RPL35C, Large ribosomal subunit protein uL29x in Arabidopsis thaliana

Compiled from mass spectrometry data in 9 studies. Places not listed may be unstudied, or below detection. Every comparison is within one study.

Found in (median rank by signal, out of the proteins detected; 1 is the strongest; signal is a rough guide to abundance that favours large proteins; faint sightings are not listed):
* root: rank 900 of 6600 (3 studies, 210 to 1300)
* shoot: rank 1100 of 5300 (2 studies, 280 to 1900)
* embryo: rank 1200 of 1900 (1 study)
* whole plant: rank 2600 of 8500 (2 studies, 840 to 4300)
* mature pollen: rank 2100 of 3700 (1 study)
* seed: rank 4900 of 7800 (1 study)

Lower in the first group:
* Arabidopsis thaliana Col-0 plants; nitrogen starvation vs control with nitrogen: 1.6× (n=4)

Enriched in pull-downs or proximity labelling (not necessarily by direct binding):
* streptavidin pull-downs from 7-day-old Arabidopsis thaliana seedlings expressing TurboID-Venus-ROP6 vs streptavidin pull-downs from 7-day-old Arabidopsis thaliana seedlings expressing TurboID-YFP; TurboID-ROP6 pull-down vs TurboID-YFP alone, both mock-treated: 11× (n=3)
* streptavidin pull-downs from 7-day-old Arabidopsis thaliana seedlings expressing TurboID-Venus-ROP6 vs streptavidin pull-downs from 7-day-old Arabidopsis thaliana seedlings expressing TurboID-YFP; TurboID-ROP6 pull-down vs TurboID-YFP alone, both IAA-treated: 4.7× (n=3)